ECM2 – Pre-mRNA-splicing factor SLT11 in Saccharomyces cerevisiae

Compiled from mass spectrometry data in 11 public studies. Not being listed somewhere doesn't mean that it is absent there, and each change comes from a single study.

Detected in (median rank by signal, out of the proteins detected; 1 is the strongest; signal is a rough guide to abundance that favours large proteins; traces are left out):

meiotic cells; rank 1200 of 2600 (1 study)
cultured cells; rank 2200 of 4000 (6 studies, 1800 to 3100)

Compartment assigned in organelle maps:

nucleus; yeast cells

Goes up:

Saccharomyces cerevisiae chemostat cultures at dilution rate 0.2 per hour; nitrogen limitation (C/N 50) vs carbon limitation: 1.3-fold (n=2)

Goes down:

clarified lysate of Saccharomyces cerevisiae BY4742 cells from log-phase culture; desiccated and rehydrated soluble fraction vs total lysate: 1.5-fold (n=3)

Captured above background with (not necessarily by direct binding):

TAP pull-downs from Saccharomyces cerevisiae BY4741 cells grown in YPD; Prp43-TAP pull-down vs untagged control pull-down: quantified only in Prp43-TAP (n=4)

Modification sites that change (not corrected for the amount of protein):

T153 phosphorylation (P38241): Saccharomyces cerevisiae wild-type cells grown in synthetic dextrose complete medium; nitrogen starvation vs exponential growth, wild type: 1.9-fold lower (n=6)